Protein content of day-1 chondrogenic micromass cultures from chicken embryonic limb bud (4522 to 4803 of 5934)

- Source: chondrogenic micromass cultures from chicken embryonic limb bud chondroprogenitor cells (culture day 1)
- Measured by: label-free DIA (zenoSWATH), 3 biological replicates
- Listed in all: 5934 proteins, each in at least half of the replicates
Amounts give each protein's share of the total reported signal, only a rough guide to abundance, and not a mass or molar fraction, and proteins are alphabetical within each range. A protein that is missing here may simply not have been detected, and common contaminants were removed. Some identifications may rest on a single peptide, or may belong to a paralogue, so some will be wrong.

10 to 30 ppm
- A0A1D5PHC6 Uncharacterized protein
- A0A1D5PZM0 Uncharacterized protein
- A0A1L1RV18 Microsomal signal peptidase 25 kDa subunit
- A0A3Q2TS15 Uncharacterized protein
- A0A3Q2TSE9 Thioredoxin interacting protein
- A0A3Q2TZC2 ADP ribosylation factor like GTPase 5A
- A0A3Q2U296 Uncharacterized protein
- A0A3Q2U895 Uncharacterized protein
- A0A3Q2U9W2 C2H2-type domain-containing protein
- A0A3Q3AF33 ANK_REP_REGION domain-containing protein
- ABCB6 Uncharacterized protein
- ABCG2 ATP-binding cassette sub-family G member 2
- ADGRA3 Uncharacterized protein
- AGAP1 Uncharacterized protein
- AGO2 Protein argonaute-2
- AGR2 Uncharacterized protein
- AHSA2 Aha1_N domain-containing protein
- ANKMY2 Ankyrin repeat and MYND domain-containing protein 2
- ANO10 Anoctamin
- ANXA8L1 Annexin
- AP3B2 AP-3 complex subunit beta
- APBB1 Uncharacterized protein
- APBB2 PID domain-containing protein
- ARFGEF2 SEC7 domain-containing protein
- ARFRP1 Uncharacterized protein
- ARHGAP42 Uncharacterized protein
- ARID3B Uncharacterized protein
- ARID5B AT-rich interactive domain-containing protein 5B
- ARL8BL ADP-ribosylation factor-like 8B-like
- ARSH Arylsulfatase
- ASCC2 CUE domain-containing protein
- ASL2 Argininosuccinate lyase
- ATE1 Arginyl-tRNA--protein transferase 1
- ATG4B Cysteine protease
- ATP11B Phospholipid-transporting ATPase
- ATP6AP1 Uncharacterized protein
- ATPAF1 Uncharacterized protein
- BCAS3 BCAS3 domain-containing protein
- BCL2L1 Bcl-2-like protein 1
- BOD1 Uncharacterized protein
- BRD7 Bromodomain-containing protein 7
- BRD8 Bromo domain-containing protein
- BTBD9 BTB/POZ domain-containing protein 9
- C14H16orf62 VPS35 endosomal protein-sorting factor-like
- C1H21ORF59 C21orf59 homolog
- C20H20ORF112 Nucleolar protein 4 like
- C3H1ORF131 Uncharacterized protein
- C4HXorf56 STING ER exit protein
- CACTIN Cactin
- CAMK2G Calcium/calmodulin-dependent protein kinase
- CASP2 Caspase-2
- CCDC102A Myosin_tail_1 domain-containing protein
- CCNDBP1 Uncharacterized protein
- CCZ1 Vacuolar fusion protein CCZ1 homolog
- CD151 Tetraspanin
- CDK13 Protein kinase domain-containing protein
- CDYL Chromo domain-containing protein
- CENPK Centromere protein K
- CENPQ Centromere protein Q
- CGNL1 Uncharacterized protein
- CHEK2 Uncharacterized protein
- CHPF2 Hexosyltransferase
- CHTF18 AAA domain-containing protein
- CHTF8 Uncharacterized protein
- CIZ1 Matrin-type domain-containing protein
- CLK4 Protein kinase domain-containing protein
- CNNM4 Uncharacterized protein
- COG7 Component of oligomeric Golgi complex 7
- COL4A3BP Ceramide transfer protein
- CPQ Carboxypeptidase Q
- CRTC1 Uncharacterized protein
- CTSK Cathepsin K
- CYP2AC1 Cytochrome P450, family 2, subfamily AC, polypeptide 1
- CYTL1 Uncharacterized protein
- CZH18ORF32 Uncharacterized protein
- DAAM1 Disheveled-associated activator of morphogenesis 2
- DAB1 Disabled-1 late isoform
- DAG1 Alpha-dystroglycan
- DBI Acyl-CoA-binding protein
- DCP1A mRNA_decap_C domain-containing protein
- DDR2 Uncharacterized protein
- DERL2 Derlin
- DLGAP5 Uncharacterized protein
- DPH5 Diphthine methyl ester synthase
- DROSHA Uncharacterized protein
- DSCR3 Vacuolar protein sorting-associated protein 26C
- DTWD1 tRNA-uridine aminocarboxypropyltransferase
- DYNC2H1 Cytoplasmic dynein 2 heavy chain 1
- E1BRT8 Lysine demethylase 2B
- E1C1G1 Uncharacterized protein
- EARS2 Glutamyl-tRNA synthetase
- ENPP3 Uncharacterized protein
- EPB41L5 Band 4.1-like protein 5
- EPCAM Epithelial cell adhesion molecule
- EPHA2 Receptor protein-tyrosine kinase
- ERG Transcriptional regulator Erg
- EXOC6B Exocyst complex component
- F1NL76 J domain-containing protein
- FAM120B XPG_I_2 domain-containing protein
- FAM126A Hyccin
- FAM134A Uncharacterized protein
- FAM208A DUF3715 domain-containing protein
- FAR2 Fatty acyl-CoA reductase
- FAT1 Uncharacterized protein
- FBN2 Uncharacterized protein
- FBXO4 F-box domain-containing protein
- FLI1 Uncharacterized protein
- FUT13 Peptide-O-fucosyltransferase
- FUT8 Alpha-(1,6)-fucosyltransferase
- GARNL1 Rap-GAP domain-containing protein
- GAS1 Growth arrest-specific protein 1
- GCC1 GRIP domain-containing protein
- GDAP2 Macro domain-containing protein
- GEM Uncharacterized protein
- GLI3 Transcriptional activator GLI3
- GLT8D2 Uncharacterized protein
- GOLGA7 Golgin subfamily A member 7
- GPATCH11 Coiled-coil domain-containing protein 75
- GPR89A Uncharacterized protein
- GRAMD4 GRAM domain-containing protein
- GRK2 G protein-coupled receptor kinase
- GTF2E2 Transcription initiation factor IIE subunit beta
- HERC1 Uncharacterized protein
- HOXD10 Homeobox protein Hox-D10
- HSDL1 Hydroxysteroid dehydrogenase-like protein 1
- HSF3 Heat shock factor protein 3
- HTT Uncharacterized protein
- HYI AP_endonuc_2 domain-containing protein
- IBA57 Uncharacterized protein
- IGFBP7 Uncharacterized protein
- IKBIP Uncharacterized protein
- IL1RAP Uncharacterized protein
- ING3 Inhibitor of growth protein
- INPP4A Phosphatidylinositol-3,4-bisphosphate 4-phosphatase
- INPP5B Phosphoinositide 5-phosphatase
- INTS12 Integrator complex subunit 12
- INTS6L VWFA domain-containing protein
- ISLR Ig-like domain-containing protein
- ISPD 2-C-methyl-D-erythritol 4-phosphate cytidylyltransferase-like protein
- ITGA11 VWFA domain-containing protein
- ITGA3 Integrin_alpha2 domain-containing protein
- ITGA4 Integrin_alpha2 domain-containing protein
- ITGA6 Integrin alpha-6
- ITPKA Kinase
- ITPRIP Inositol 1,4,5-trisphosphate receptor-interacting protein
- KCTD12 BTB domain-containing protein
- KDELC2 CAP10 domain-containing protein
- KIAA0430 Limkain-b1
- KIAA1217 AIP3 domain-containing protein
- KIF1A Uncharacterized protein
- KIF4B Kinesin motor domain-containing protein
- KNSTRN Uncharacterized protein
- LANCL2 Uncharacterized protein
- LGALS8 Galectin
- LMO4 LIM domain only 4 protein
- LOC107050835 Uncharacterized protein
- LOC107056877 AB hydrolase-1 domain-containing protein
- LOC396380 Glutathione transferase
- LOC424740 Uncharacterized protein
- LPCAT3 Uncharacterized protein
- LRCH3 Calponin-homology (CH) domain-containing protein
- LRRFIP2 Uncharacterized protein
- MAN1A2 alpha-1,2-Mannosidase
- MAP3K3 Uncharacterized protein
- MARCH5 RING-CH-type domain-containing protein
- MBD2 Methyl-CpG-binding domain protein 2
- MED30 Mediator complex subunit 30
- MIB1 RING-type E3 ubiquitin transferase
- MKLN1 Uncharacterized protein
- MOSPD1 Motile sperm domain-containing protein 1
- MPP5 Protein PALS1
- MSH3 DNA mismatch repair protein
- MSTO1 Tubulin_3 domain-containing protein
- MTA1 Uncharacterized protein
- MTMR8 Phosphatidylinositol-3-phosphate phosphatase
- MYCBP2 RCR-type E3 ubiquitin transferase
- NADSYN1 Glutamine-dependent NAD(+) synthetase
- ND6 NADH-ubiquinone oxidoreductase chain 6
- NEDD1 WD_REPEATS_REGION domain-containing protein
- NGFR Low affinity neurotrophin p75 receptor
- NLRX1 NACHT domain-containing protein
- NUB1 Uncharacterized protein
- NUS1 Ditrans,polycis-polyprenyl diphosphate synthase ((2E,6E)-farnesyldiphosphate specific)
- NUSAP1 Nucleolar and spindle-associated protein 1
- OGFOD3 Fe2OG dioxygenase domain-containing protein
- OPTN Optineurin
- OSBPL2 Oxysterol-binding protein
- OXNAD1 FAD-binding FR-type domain-containing protein
- PALM Paralemmin-1
- PANK1 Uncharacterized protein
- PANK4 4'-phosphopantetheine phosphatase
- PAXBP1 GCFC domain-containing protein
- PBLD Uncharacterized protein
- PCIF1 WW domain-containing protein
- PDZD8 Uncharacterized protein
- PFDN4 Prefoldin subunit 4
- PGS1 CDP-diacylglycerol--glycerol-3-phosphate 3-phosphatidyltransferase
- PHF12 Uncharacterized protein
- PIK3R2 Uncharacterized protein
- PLA2G15 Uncharacterized protein
- PLA2R1 Uncharacterized protein
- PLEKHA5 Uncharacterized protein
- POLE DNA polymerase epsilon catalytic subunit
- POLR3A DNA-directed RNA polymerase subunit
- POLR3F DNA-directed RNA polymerase III subunit RPC6
- PPM1F PPM-type phosphatase domain-containing protein
- PQLC1 Solute carrier family 66 member 2
- PRPH IF rod domain-containing protein
- PTS 6-pyruvoyl tetrahydrobiopterin synthase
- Q6J4Y8 RNA-binding protein FUS
- Q9IAR9 Structural muscle protein titin
- QSER1 DUF4211 domain-containing protein
- RABL3 Rab-like protein 3
- rad9 Cell cycle checkpoint control protein RAD9A
- RALBP1 Rho-GAP domain-containing protein
- RBFA Uncharacterized protein
- RBMS3 Uncharacterized protein
- RCC1L Uncharacterized protein
- RCJMB04_27k21 Elongin-A
- RCJMB04_28d4 Ubiquitinyl hydrolase 1
- RCJMB04_30e16 Niban 1/2/3 domain-containing protein
- RCJMB04_4e2 Polycystin-2
- REEP4 Receptor expression-enhancing protein
- REPS1 Uncharacterized protein
- RIC1 Protein RIC1 homolog
- RNF220 RING-type domain-containing protein
- RTFDC1 Replication termination factor 2
- RTKN REM-1 domain-containing protein
- SAMD11 SAM domain-containing protein
- SCAMP4 Secretory carrier-associated membrane protein
- SCLY Aminotran_5 domain-containing protein
- SETD6 N-lysine methyltransferase SETD6
- SFN 14_3_3 domain-containing protein
- SLC25A14 Uncharacterized protein
- SLC4A7 Anion exchange protein
- SMG1 Non-specific serine/threonine protein kinase
- SMYD2 [Histone H3]-lysine(4) N-trimethyltransferase
- SNX5 Sorting nexin
- SNX7 PX domain-containing protein
- SRGAP3 Uncharacterized protein
- STX16 t-SNARE coiled-coil homology domain-containing protein
- TADA1 Transcriptional adapter 1
- TAF4 TAFH domain-containing protein
- TBC1D4 Uncharacterized protein
- TCF20 PHD-type domain-containing protein
- THBS2 Thrombospondin-2
- TIAM1 Uncharacterized protein
- TLE1 Uncharacterized protein
- TMEM199 Uncharacterized protein
- TMEM259 Uncharacterized protein
- TMEM53 Uncharacterized protein
- TMPPE Transmembrane protein with metallophosphoesterase domain
- TNRC6B Uncharacterized protein
- TPRG1L HSac2 domain-containing protein
- TPST1 Protein-tyrosine sulfotransferase
- TRIM3 Uncharacterized protein
- TSNARE1 t-SNARE coiled-coil homology domain-containing protein
- TSPAN9 Tetraspanin
- TWIST1 CTwist
- TXNDC15 Thioredoxin domain-containing protein
- TXNDC16 Thioredoxin domain-containing protein
- TXNRD2 Thioredoxin-disulfide reductase
- UBE2Q1 UBC core domain-containing protein
- UBE2S UBC core domain-containing protein
- UBE2Z UBC core domain-containing protein
- UBP1 Uncharacterized protein
- VANGL2 Vang-like protein
- VAT1L PKS_ER domain-containing protein
- WASH1 WH2 domain-containing protein
- WASHC4 Uncharacterized protein
- WDR54 WD_REPEATS_REGION domain-containing protein
- WDR81 Uncharacterized protein
- XIRP1 Uncharacterized protein
- YRDC YrdC-like domain-containing protein
- YTHDC2 Uncharacterized protein
- YWHAE 14-3-3 epsilon
- ZEB1 Zinc finger E-box-binding homeobox 1
- ZFAND3 Uncharacterized protein
- ZFP36L2 Uncharacterized protein
- ZMYM2 DUF3504 domain-containing protein
- ZNF280D Uncharacterized protein
- ZZZ3 Uncharacterized protein